## Tle2, Transducin-like enhancer protein 2 in Mus musculus

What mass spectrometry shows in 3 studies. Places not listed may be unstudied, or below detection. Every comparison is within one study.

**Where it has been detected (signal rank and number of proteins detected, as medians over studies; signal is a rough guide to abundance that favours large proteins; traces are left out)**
spinal cord stem cell cultures — #5400 of 7700 (1 study)

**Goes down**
testes of postnatal day 14 mice | Stra8-Cre Rnu11 (U11 snRNA) knockout vs control | 1.8× (n=3)

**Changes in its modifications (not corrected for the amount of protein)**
S253 phosphorylation (Q9WVB2): 3T3-L1 adipocytes differentiated in culture from fibroblasts | insulin stimulation vs no insulin, both untreated | 1.6× lower (n=4)